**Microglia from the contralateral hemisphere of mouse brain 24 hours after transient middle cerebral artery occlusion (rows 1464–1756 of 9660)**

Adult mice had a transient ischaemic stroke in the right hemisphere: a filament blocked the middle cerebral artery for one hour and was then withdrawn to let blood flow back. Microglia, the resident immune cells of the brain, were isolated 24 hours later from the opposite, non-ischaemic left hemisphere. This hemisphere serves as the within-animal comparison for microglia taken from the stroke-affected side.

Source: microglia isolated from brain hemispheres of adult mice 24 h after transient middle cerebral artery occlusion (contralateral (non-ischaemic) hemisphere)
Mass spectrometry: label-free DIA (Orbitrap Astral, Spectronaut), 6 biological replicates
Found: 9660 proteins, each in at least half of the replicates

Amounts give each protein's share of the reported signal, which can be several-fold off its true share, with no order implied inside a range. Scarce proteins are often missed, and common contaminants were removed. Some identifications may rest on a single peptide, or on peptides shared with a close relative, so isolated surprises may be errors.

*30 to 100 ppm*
Abi1
Acad9
Acadsb
Aco1
Acss1
Adck1
Add3
Adnp
Adrm1
Adsl
Akr1b8
Aldh3a2
Anapc1
Ap1g1
Ap1m1
Ap2a2
Apip
Apoo
Aprt
Arglu1
Arhgap45
Arpp19
Atl3
Atp1a3
Atp6v0a1
Atp6v0c
Atp6v1c1
Atp6v1h
Bclaf1
Bcr
Bcs1l
Bdh1
C1qa
C4b
Cacybp
Cad
Camk1
Cand1
Casp8
Ccar1
Ccar2
Ccdc22
Ccdc47
Cct4
Cd300lb
Cd74
Cggbp1
Champ1
Chchd2
Chchd6
Cherp
Cisd3
Ckap4
Clmn
Clns1a
Clpp
Cmip
Cnp
Cnpy3
Cnrip1
Cntrl
Col1a2
Copa
Copb2
Cops4
Cops6
Copz1
Cpne5
Creb1
Cse1l
Csf2ra
Ctnnd1
Ctsh
Czib
Dad1
Dbt
Dcaf6
Dctn1
Dctn2
Dcxr
Ddah1
Ddah2
Ddx19a
Dennd10
Derpc
Dglucy
Dis3
Dnaaf10
Dnajc9
Dync1li2
Eif2s2
Eif3f
Eif6
Emc4
Enpp2
Erp44
Fabp3
Fbl
Fcgr2
Fcho2
Fhl3
Fip1l1
Fkbp1a
Fkbp3
G3bp2
Gars1
Gbp4
Gclm
Get3
Gigyf2
Glrx5
Gls
Gna13
Gnao1
Grhpr
Gspt1
Gsta3
Gusb
H2-D1
H6pd
Hdlbp
Hibadh
Hibch
Hmgcl
Hsd17b12
Hsdl1
Hspg2
Iah1
Ik
Inpp1
Iqsec2
Itga1
Itga6
Itgav
Itpr3
Kifap3
Kpna1
Kpna6
Lama1
Lamb1
Lemd3
Lgi1
Lrpap1
Lzic
Mesd
Mogs
Mrc1
Mrpl11
Mtarc2
Mthfd1
Mydgf
Myh14
Myh8
Myl9
Nap1l1
Nasp
Ndufs5
Nherf2
Nolc1
Nomo1
Nova2
Nup42
Ocln
Pacsin1
Pakap
Pald1
Palm
Papss1
Parn
Parp1
Parvg
Pcm1
Pdcd2
Pdhx
Pdlim5
Pfdn2
Pfdn6
Pfkl
Pfn2
Pgm1
Pip4p1
Plcg2
Plec
Plvap
Pmm2
Pnkp
Podxl
Pon2
Prdm16
Prkcb
Prpf40a
Psat1
Psip1
Psmb2
Psmb7
Psmc6
Psmd11
Psmd7
Psmd8
Psmd9
Ptgr2
Pygl
Rab13
Rab21
Rab22a
Rab8b
Rabep2
Rad21
Rbbp9
Rpap3
Rpl10a
Rpl23a
Rpl34
Rpl5
Rpl7
Rpl8
Rprd1b
Rps17
Rps25
Rps6ka1
Sap18
Sars1
Sars2
Sart3
Scamp2
Sdf2l1
Sec11a
Selplg
Septin11
Septin9
Serpinb6
Serpine2
Serpinh1
Sf3b6
Sgta
Shank3
Slc4a8
Slco2b1
Slk
Smarcb1
Smchd1
Smg9
Smndc1
Smu1
Snrnp200
Snx1
Sord
Specc1
Spi1
Srgap2
Ssb
Ssbp1
Stk39
Stoml2
Supt16h
Supt5h
Sv2c
Tax1bp3
Tbl1x
Tcof1
Tial1
Tjp1
Tm9sf3
Tma7
Tmed5
Tmem109
Tmx1
Tnks1bp1
Tomm5
Tomm7
Tp53bp1
Trappc3
Trip10
Tubb3
Tut4
U2af1l4
Uap1l1
Ube2k
Uchl3
Ufc1
Unc93b1
Uso1
Utp20
Vav1
Vps4b
Vsir
Wnk1
Xaf1
Xpo1
Xpo7
Zcchc17
Zfr
Zranb2